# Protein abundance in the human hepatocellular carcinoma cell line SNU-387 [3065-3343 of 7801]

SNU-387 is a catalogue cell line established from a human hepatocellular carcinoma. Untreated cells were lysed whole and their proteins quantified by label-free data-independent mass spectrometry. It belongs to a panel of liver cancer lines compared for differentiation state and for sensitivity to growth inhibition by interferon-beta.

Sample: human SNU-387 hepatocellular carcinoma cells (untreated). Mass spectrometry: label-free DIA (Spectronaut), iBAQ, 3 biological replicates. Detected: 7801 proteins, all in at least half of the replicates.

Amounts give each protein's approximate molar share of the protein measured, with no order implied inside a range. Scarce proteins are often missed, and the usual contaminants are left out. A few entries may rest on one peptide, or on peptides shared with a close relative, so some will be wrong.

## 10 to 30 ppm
- AAAS – Aladin [Q9NRG9]
- AASS – Alpha-aminoadipic semialdehyde synthase, mitochondrial [Q9UDR5]
- ACADS – Short-chain specific acyl-CoA dehydrogenase, mitochondrial [P16219]
- ACBD6 – Acyl-CoA-binding domain-containing protein 6 [Q9BR61]
- AFAP1L2 – Actin filament-associated protein 1-like 2 [Q8N4X5]
- AHCTF1 – Protein ELYS [Q8WYP5]
- ALDH4A1 – Delta-1-pyrroline-5-carboxylate dehydrogenase, mitochondrial [P30038]
- ALG1 – Chitobiosyldiphosphodolichol beta-mannosyltransferase [Q9BT22]
- AMFR – E3 ubiquitin-protein ligase AMFR [Q9UKV5]
- ANKHD1 – Ankyrin repeat and KH domain-containing protein 1 [Q8IWZ3]
- ARAP1 – Arf-GAP with Rho-GAP domain, ANK repeat and PH domain-containing protein 1 [Q96P48]
- ARFIP2 – Arfaptin-2 [P53365]
- ARHGEF7 – Rho guanine nucleotide exchange factor 7 [Q14155]
- ARL2BP – ADP-ribosylation factor-like protein 2-binding protein [Q9Y2Y0]
- ARMT1 – Damage-control phosphatase ARMT1 [Q9H993]
- ATG9A – Autophagy-related protein 9A [Q7Z3C6]
- ATXN3 – Ataxin-3 [P54252]
- AUH – Methylglutaconyl-CoA hydratase, mitochondrial [Q13825]
- BAZ1B – Tyrosine-protein kinase BAZ1B [Q9UIG0]
- BCL2L13 – Bcl-2-like protein 13 [Q9BXK5]
- BRCC3 – Lys-63-specific deubiquitinase BRCC36 [P46736]
- BRI3BP – BRI3-binding protein [Q8WY22]
- BSDC1 – BSD domain-containing protein 1 [Q9NW68]
- C11orf54 – Ester hydrolase C11orf54 [Q9H0W9]
- C5orf24 – UPF0461 protein C5orf24 [Q7Z6I8]
- CALB1 – Calbindin [P05937]
- CAMK1D – Calcium/calmodulin-dependent protein kinase type 1D [Q8IU85]
- CC2D1A – Coiled-coil and C2 domain-containing protein 1A [Q6P1N0]
- CCDC106 – Coiled-coil domain-containing protein 106 [Q9BWC9]
- CCDC86 – Coiled-coil domain-containing protein 86 [Q9H6F5]
- CCNB1 – G2/mitotic-specific cyclin-B1 [P14635]
- CD151 – CD151 antigen [P48509]
- CD276 – CD276 antigen [Q5ZPR3]
- CD74 – HLA class II histocompatibility antigen gamma chain [P04233]
- CDC26 – Anaphase-promoting complex subunit CDC26 [Q8NHZ8]
- CDK4 – Cyclin-dependent kinase 4 [P11802]
- CDS2 – Phosphatidate cytidylyltransferase 2 [O95674]
- CEP55 – Centrosomal protein of 55 kDa [Q53EZ4]
- CHCHD1 – Small ribosomal subunit protein mS37 [Q96BP2]
- CHCHD6 – MICOS complex subunit MIC25 [Q9BRQ6]
- CHMP2B – Charged multivesicular body protein 2b [Q9UQN3]
- CIAO1 – Probable cytosolic iron-sulfur protein assembly protein CIAO1 [O76071]
- CKS2 – Cyclin-dependent kinases regulatory subunit 2 [P33552]
- CLASP1 – CLIP-associating protein 1 [Q7Z460]
- CLASP2 – CLIP-associating protein 2 [O75122]
- CLUH – Clustered mitochondria protein homolog [O75153]
- CNOT1 – CCR4-NOT transcription complex subunit 1 [A5YKK6]
- CNOT2 – CCR4-NOT transcription complex subunit 2 [Q9NZN8]
- CNOT9 – CCR4-NOT transcription complex subunit 9 [Q92600]
- COG6 – Conserved oligomeric Golgi complex subunit 6 [Q9Y2V7]
- COG7 – Conserved oligomeric Golgi complex subunit 7 [P83436]
- COL18A1 – Collagen alpha-1(XVIII) chain [P39060]
- COL5A1 – Collagen alpha-1(V) chain [P20908]
- COMMD6 – COMM domain-containing protein 6 [Q7Z4G1]
- COMMD9 – COMM domain-containing protein 9 [Q9P000]
- CPE – Carboxypeptidase E [P16870]
- CPSF1 – Cleavage and polyadenylation specificity factor subunit 1 [Q10570]
- CRNKL1 – Crooked neck-like protein 1 [Q9BZJ0]
- CRTC1 – CREB-regulated transcription coactivator 1 [Q6UUV9]
- CRYBG1 – Beta/gamma crystallin domain-containing protein 1 [Q9Y4K1]
- CTBP1 – C-terminal-binding protein 1 [Q13363]
- CUX1 – Protein CASP [Q13948]
- CXorf38 – Uncharacterized protein CXorf38 [Q8TB03]
- CYP20A1 – Cytochrome P450 20A1 [Q6UW02]
- CYTH3 – Cytohesin-3 [O43739]
- DDX24 – ATP-dependent RNA helicase DDX24 [Q9GZR7]
- DENND10 – DENN domain-containing protein 10 [Q8TCE6]
- DHRS1 – Dehydrogenase/reductase SDR family member 1 [Q96LJ7]
- DHX16 – Pre-mRNA-splicing factor ATP-dependent RNA helicase DHX16 [O60231]
- DHX29 – ATP-dependent RNA helicase DHX29 [Q7Z478]
- DIMT1 – Dimethyladenosine transferase [Q9UNQ2]
- DNAAF5 – Dynein axonemal assembly factor 5 [Q86Y56]
- DNAJB12 – DnaJ homolog subfamily B member 12 [Q9NXW2]
- DNAJC1 – DnaJ homolog subfamily C member 1 [Q96KC8]
- DNAJC13 – DnaJ homolog subfamily C member 13 [O75165]
- DNAJC19 – Mitochondrial import inner membrane translocase subunit TIM14 [Q96DA6]
- DOCK7 – Dedicator of cytokinesis protein 7 [Q96N67]
- DPF2 – Zinc finger protein ubi-d4 [Q92785]
- DUSP12 – Dual specificity protein phosphatase 12 [Q9UNI6]
- EDIL3 – EGF-like repeat and discoidin I-like domain-containing protein 3 [O43854]
- EIF2D – Eukaryotic translation initiation factor 2D [P41214]
- EMC8 – ER membrane protein complex subunit 8 [O43402]
- EML2 – Echinoderm microtubule-associated protein-like 2 [O95834]
- ERG28 – Ergosterol biosynthetic protein 28 homolog [Q9UKR5]
- EXOC1 – Exocyst complex component 1 [Q9NV70]
- EXOC5 – Exocyst complex component 5 [O00471]
- F3 – Tissue factor [P13726]
- FAM20B – Glycosaminoglycan xylosylkinase [O75063]
- FBLN1 – Fibulin-1 [P23142]
- FBXO7 – F-box only protein 7 [Q9Y3I1]
- FECH – Ferrochelatase, mitochondrial [P22830]
- FKBP5 – Peptidyl-prolyl cis-trans isomerase FKBP5 [Q13451]
- FLYWCH2 – FLYWCH family member 2 [Q96CP2]
- FMNL1 – Formin-like protein 1 [O95466]
- FTSJ3 – pre-rRNA 2'-O-ribose RNA methyltransferase FTSJ3 [Q8IY81]
- FUCA2 – Plasma alpha-L-fucosidase [Q9BTY2]
- GABARAP – Gamma-aminobutyric acid receptor-associated protein [O95166]
- GGH – Gamma-glutamyl hydrolase [Q92820]
- GIT1 – ARF GTPase-activating protein GIT1 [Q9Y2X7]
- GLTP – Glycolipid transfer protein [Q9NZD2]
- GLUL – Glutamine synthetase [P15104]
- GLYR1 – Cytokine-like nuclear factor N-PAC [Q49A26]
- GON7 – EKC/KEOPS complex subunit GON7 [Q9BXV9]
- GPRC5C – G-protein coupled receptor family C group 5 member C [Q9NQ84]
- GTF2A1 – Transcription initiation factor IIA subunit 1 [P52655]
- GTPBP1 – GTP-binding protein 1 [O00178]
- HACL1 – 2-hydroxyacyl-CoA lyase 1 [Q9UJ83]
- HAX1 – HCLS1-associated protein X-1 [O00165]
- HDHD5 – Haloacid dehalogenase-like hydrolase domain-containing 5 [Q9BXW7]
- HECTD3 – E3 ubiquitin-protein ligase HECTD3 [Q5T447]
- HGH1 – Protein HGH1 homolog [Q9BTY7]
- HINT3 – Adenosine 5'-monophosphoramidase HINT3 [Q9NQE9]
- HIP1 – Huntingtin-interacting protein 1 [O00291]
- HMBS – Porphobilinogen deaminase [P08397]
- HNRNPLL – Heterogeneous nuclear ribonucleoprotein L-like [Q8WVV9]
- HPS5 – BLOC-2 complex member HPS5 [Q9UPZ3]
- HSP90AB2P – Putative heat shock protein HSP 90-beta 2 [Q58FF8]
- HSP90AB4P – Putative heat shock protein HSP 90-beta 4 [Q58FF6]
- IBA57 – Iron-sulfur cluster assembly factor IBA57, mitochondrial [Q5T440]
- IGFBP4 – Insulin-like growth factor-binding protein 4 [P22692]
- IL1RAP – Interleukin-1 receptor accessory protein [Q9NPH3]
- IMP3 – U3 small nucleolar ribonucleoprotein protein IMP3 [Q9NV31]
- IQGAP3 – Ras GTPase-activating-like protein IQGAP3 [Q86VI3]
- IRF3 – Interferon regulatory factor 3 [Q14653]
- ISCA2 – Iron-sulfur cluster assembly 2 homolog, mitochondrial [Q86U28]
- ITGA1 – Integrin alpha-1 [P56199]
- ITPRID2 – Protein ITPRID2 [P28290]
- KHDRBS3 – KH domain-containing, RNA-binding, signal transduction-associated protein 3 [O75525]
- KIAA1217 – Sickle tail protein homolog [Q5T5P2]
- KIF4A – Chromosome-associated kinesin KIF4A [O95239]
- L1RE1 – LINE-1 retrotransposable element ORF1 protein [Q9UN81]
- LACTB – Serine beta-lactamase-like protein LACTB, mitochondrial [P83111]
- LARP4 – La-related protein 4 [Q71RC2]
- LARP7 – La-related protein 7 [Q4G0J3]
- LLPH – Protein LLP homolog [Q9BRT6]
- LNPEP – Leucyl-cystinyl aminopeptidase [Q9UIQ6]
- LPCAT2 – Lysophosphatidylcholine acyltransferase 2 [Q7L5N7]
- LSM14B – Protein LSM14 homolog B [Q9BX40]
- MAD1L1 – Mitotic spindle assembly checkpoint protein MAD1 [Q9Y6D9]
- MAFG – Transcription factor MafG [O15525]
- MAGOH – Protein mago nashi homolog [P61326]
- MAP2K3 – Dual specificity mitogen-activated protein kinase kinase 3 [P46734]
- MAP2K4 – Dual specificity mitogen-activated protein kinase kinase 4 [P45985]
- MCRIP1 – Mapk-regulated corepressor-interacting protein 1 [C9JLW8]
- MGME1 – Mitochondrial genome maintenance exonuclease 1 [Q9BQP7]
- Mgu – Uroporphyrinogen-III synthase [P10746]
- MKRN2 – E3 ubiquitin-protein ligase makorin-2 [Q9H000]
- MOB4 – MOB-like protein phocein [Q9Y3A3]
- MPI – Mannose-6-phosphate isomerase [P34949]
- MRPL33 – Large ribosomal subunit protein bL33m [O75394]
- MSTO1 – Protein misato homolog 1 [Q9BUK6]
- MTX1 – Metaxin-1 [Q13505]
- NACAD – NAC-alpha domain-containing protein 1 [O15069]
- NAGA – Alpha-N-acetylgalactosaminidase [P17050]
- NAPRT – Nicotinate phosphoribosyltransferase [Q6XQN6]
- NCAPG – Condensin complex subunit 3 [Q9BPX3]
- NCBP3 – Nuclear cap-binding protein subunit 3 [Q53F19]
- NCK2 – Cytoplasmic protein NCK2 [O43639]
- NDE1 – Nuclear distribution protein nudE homolog 1 [Q9NXR1]
- NELFA – Negative elongation factor A [Q9H3P2]
- NELFB – Negative elongation factor B [Q8WX92]
- NFIA – Nuclear factor 1 A-type [Q12857]
- NFYB – Nuclear transcription factor Y subunit beta [P25208]
- NLE1 – Notchless protein homolog 1 [Q9NVX2]
- NOB1 – RNA-binding protein NOB1 [Q9ULX3]
- NSUN5 – 28S rRNA (cytosine-C(5))-methyltransferase [Q96P11]
- NT5C3A – Cytosolic 5'-nucleotidase 3A [Q9H0P0]
- NUB1 – NEDD8 ultimate buster 1 [Q9Y5A7]
- NUDT4 – Diphosphoinositol polyphosphate phosphohydrolase 2 [Q9NZJ9]
- NUP160 – Nuclear pore complex protein Nup160 [Q12769]
- NUP205 – Nuclear pore complex protein Nup205 [Q92621]
- PACS1 – Phosphofurin acidic cluster sorting protein 1 [Q6VY07]
- PAK1IP1 – p21-activated protein kinase-interacting protein 1 [Q9NWT1]
- PCBD2 – Pterin-4-alpha-carbinolamine dehydratase 2 [Q9H0N5]
- PDE1C – Dual specificity calcium/calmodulin-dependent 3',5'-cyclic nucleotide phosphodiesterase 1C [Q14123]
- PDK3 – [Pyruvate dehydrogenase (acetyl-transferring)] kinase isozyme 3, mitochondrial [Q15120]
- PDXP – Chronophin [Q96GD0]
- PDZD11 – PDZ domain-containing protein 11 [Q5EBL8]
- PELO – Protein pelota homolog [Q9BRX2]
- PFKM – ATP-dependent 6-phosphofructokinase, muscle type [P08237]
- PGM2L1 – Glucose 1,6-bisphosphate synthase [Q6PCE3]
- PLEKHO2 – Pleckstrin homology domain-containing family O member 2 [Q8TD55]
- PLRG1 – Pleiotropic regulator 1 [O43660]
- PLXNB2 – Plexin-B2 [O15031]
- PNKP – Bifunctional polynucleotide phosphatase/kinase [Q96T60]
- POLR2D – DNA-directed RNA polymerase II subunit RPB4 [O15514]
- PPWD1 – Peptidylprolyl isomerase domain and WD repeat-containing protein 1 [Q96BP3]
- PRPF38A – Pre-mRNA-splicing factor 38A [Q8NAV1]
- PRPSAP2 – Phosphoribosyl pyrophosphate synthase-associated protein 2 [O60256]
- PSMD10 – 26S proteasome non-ATPase regulatory subunit 10 [O75832]
- PTBP2 – Polypyrimidine tract-binding protein 2 [Q9UKA9]
- PTGES2 – Prostaglandin E synthase 2 [Q9H7Z7]
- PTPN23 – Tyrosine-protein phosphatase non-receptor type 23 [Q9H3S7]
- PTPRK – Receptor-type tyrosine-protein phosphatase kappa [Q15262]
- QTRT1 – Queuine tRNA-ribosyltransferase catalytic subunit 1 [Q9BXR0]
- RAB11FIP1 – Rab11 family-interacting protein 1 [Q6WKZ4]
- RAB27B – Ras-related protein Rab-27B [O00194]
- RABEP2 – Rab GTPase-binding effector protein 2 [Q9H5N1]
- RACGAP1 – Rac GTPase-activating protein 1 [Q9H0H5]
- RANBP2 – E3 SUMO-protein ligase RanBP2 [P49792]
- RASSF8 – Ras association domain-containing protein 8 [Q8NHQ8]
- RBM28 – RNA-binding protein 28 [Q9NW13]
- RBM42 – RNA-binding protein 42 [Q9BTD8]
- RCC1L – RCC1-like G exchanging factor-like protein [Q96I51]
- RFC3 – Replication factor C subunit 3 [P40938]
- RIDA – 2-iminobutanoate/2-iminopropanoate deaminase [P52758]
- RIMOC1 – RAB7A-interacting MON1-CCZ1 complex subunit 1 [A6NDU8]
- RIPK2 – Receptor-interacting serine/threonine-protein kinase 2 [O43353]
- RNASEH2B – Ribonuclease H2 subunit B [Q5TBB1]
- RNF114 – E3 ubiquitin-protein ligase RNF114 [Q9Y508]
- RNF2 – E3 ubiquitin-protein ligase RING2 [Q99496]
- RNF20 – E3 ubiquitin-protein ligase BRE1A [Q5VTR2]
- RNF40 – E3 ubiquitin-protein ligase BRE1B [O75150]
- ROMO1 – Reactive oxygen species modulator 1 [P60602]
- RPAP3 – RNA polymerase II-associated protein 3 [Q9H6T3]
- RPP25L – Ribonuclease P protein subunit p25-like protein [Q8N5L8]
- RPP38 – Ribonuclease P protein subunit p38 [P78345]
- RSL24D1 – Probable ribosome biogenesis protein RLP24 [Q9UHA3]
- RTF2 – Replication termination factor 2 [Q9BY42]
- SCD – Stearoyl-CoA desaturase [O00767]
- SEC16A – Protein transport protein Sec16A [O15027]
- SELENOS – Selenoprotein S [Q9BQE4]
- SENP3 – Sentrin-specific protease 3 [Q9H4L4]
- SERPINF1 – Pigment epithelium-derived factor [P36955]
- SGPL1 – Sphingosine-1-phosphate lyase 1 [O95470]
- SHOC2 – Leucine-rich repeat protein SHOC-2 [Q9UQ13]
- SLC25A18 – Mitochondrial glutamate carrier 2 [Q9H1K4]
- SLC67A1 – Solute carrier family 67 member A1 [Q96BI1]
- SLTM – SAFB-like transcription modulator [Q9NWH9]
- SMARCC2 – SWI/SNF complex subunit SMARCC2 [Q8TAQ2]
- SMG9 – Nonsense-mediated mRNA decay factor SMG9 [Q9H0W8]
- SNX15 – Sorting nexin-15 [Q9NRS6]
- SNX7 – Sorting nexin-7 [Q9UNH6]
- SPAG7 – Sperm-associated antigen 7 [O75391]
- SRFBP1 – Serum response factor-binding protein 1 [Q8NEF9]
- SRRM1 – Serine/arginine repetitive matrix protein 1 [Q8IYB3]
- STAMBP – STAM-binding protein [O95630]
- STRN4 – Striatin-4 [Q9NRL3]
- SUGP2 – SURP and G-patch domain-containing protein 2 [Q8IX01]
- SUPT6H – Transcription elongation factor SPT6 [Q7KZ85]
- TAB1 – TGF-beta-activated kinase 1 and MAP3K7-binding protein 1 [Q15750]
- TACC1 – Transforming acidic coiled-coil-containing protein 1 [O75410]
- TACO1 – Translational activator of cytochrome c oxidase 1 [Q9BSH4]
- TAF9 – Transcription initiation factor TFIID subunit 9 [Q16594]
- TAPBPL – Tapasin-related protein [Q9BX59]
- TBCD – Tubulin-specific chaperone D [Q9BTW9]
- TBXT – T-box transcription factor T [O15178]
- TCIRG1 – V-type proton ATPase 116 kDa subunit a 3 [Q13488]
- TFB2M – Dimethyladenosine transferase 2, mitochondrial [Q9H5Q4]
- THOC7 – THO complex subunit 7 [Q6I9Y2]
- TIMM8A – Mitochondrial import inner membrane translocase subunit Tim8 A [O60220]
- TJAP1 – Tight junction-associated protein 1 [Q5JTD0]
- TMED1 – Transmembrane emp24 domain-containing protein 1 [Q13445]
- TP53RK – EKC/KEOPS complex subunit TP53RK [Q96S44]
- TPCN1 – Two pore channel protein 1 [Q9ULQ1]
- TPD52L1 – Tumor protein D53 [Q16890]
- TPM2 – Tropomyosin beta chain [P07951]
- TRIM21 – E3 ubiquitin-protein ligase TRIM21 [P19474]
- TRMT6 – tRNA (adenine(58)-N(1))-methyltransferase non-catalytic subunit TRM6 [Q9UJA5]
- TSFM – Elongation factor Ts, mitochondrial [P43897]
- TXNIP – Thioredoxin-interacting protein [Q9H3M7]
- UBE2G1 – Ubiquitin-conjugating enzyme E2 G1 [P62253]
- UBE2O – (E3-independent) E2 ubiquitin-conjugating enzyme [Q9C0C9]
- UHRF1 – E3 ubiquitin-protein ligase UHRF1 [Q96T88]
- UQCRH – Cytochrome b-c1 complex subunit 6, mitochondrial [P07919]
- URB2 – Unhealthy ribosome biogenesis protein 2 homolog [Q14146]
- USP11 – Ubiquitin carboxyl-terminal hydrolase 11 [P51784]
- VAMP5 – Vesicle-associated membrane protein 5 [O95183]
- VAV2 – Guanine nucleotide exchange factor VAV2 [P52735]
- WDFY1 – WD repeat and FYVE domain-containing protein 1 [Q8IWB7]
- WDR12 – Ribosome biogenesis protein WDR12 [Q9GZL7]
- WDR33 – pre-mRNA 3' end processing protein WDR33 [Q9C0J8]
- WNK1 – Serine/threonine-protein kinase WNK1 [Q9H4A3]
- XAB2 – Pre-mRNA-splicing factor SYF1 [Q9HCS7]
- XPO5 – Exportin-5 [Q9HAV4]
- XPO7 – Exportin-7 [Q9UIA9]
- YLPM1 – YLP motif-containing protein 1 [P49750]
- YY1 – Transcriptional repressor protein YY1 [P25490]
- ZFP36L1 – mRNA decay activator protein ZFP36L1 [Q07352]